**Cysteine, methionine-cycle and choline metabolites in wild-type mouse embryonic fibroblasts**

Mouse embryonic fibroblasts with intact Pten were grown in standard serum-containing medium and extracted with cold methanol. A targeted panel covered cystine and cysteine, glutathione and its precursor gamma-glutamylcysteine, methionine-cycle and transsulfuration intermediates, folates, and choline pathway metabolites. Cystine enters cells mainly through the cystine/glutamate antiporter xCT and is reduced to cysteine, which is used to make glutathione.

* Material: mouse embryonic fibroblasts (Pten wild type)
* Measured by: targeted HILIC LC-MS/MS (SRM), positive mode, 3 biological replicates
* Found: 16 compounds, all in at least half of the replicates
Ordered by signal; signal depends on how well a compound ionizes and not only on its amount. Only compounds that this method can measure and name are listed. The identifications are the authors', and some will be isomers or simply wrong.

1. Betaine
2. Phosphorylcholine
3. Cystine
4. Choline
5. S-Adenosylmethionine
6. Cysteine
7. gamma-Glutamylcysteine
8. S-Adenosylhomocysteine
9. S-Ribosyl-L-homocysteine
10. CDP-ethanolamine
11. Glutathione
12. CDP-choline
13. Homocysteine
14. 7,8-Dihydrofolic acid
15. 5-Methyltetrahydrofolic acid
16. S-Adenosylmethioninamine

In targeted SRM each metabolite ionizes differently, so comparing peak areas between metabolites gives only a rough idea of relative amounts.